## LOC100192110 (Ribonuclease 1), Zea mays

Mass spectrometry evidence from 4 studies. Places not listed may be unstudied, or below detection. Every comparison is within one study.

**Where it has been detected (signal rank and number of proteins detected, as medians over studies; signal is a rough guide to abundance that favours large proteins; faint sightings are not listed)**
root [rank 3300 of 5200 (1 study)]

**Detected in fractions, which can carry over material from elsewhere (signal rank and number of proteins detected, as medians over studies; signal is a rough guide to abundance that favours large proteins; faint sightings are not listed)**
root apoplast, apoplastic fluid [rank 250 of 1200 (1 study)]
root, soluble fraction [rank 310 of 1100 (1 study)]

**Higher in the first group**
drought (10 days) vs well-watered, in inbred B73, in RuBisCO-depleted leaf extracts of maize inbred B73: 35× (n=3)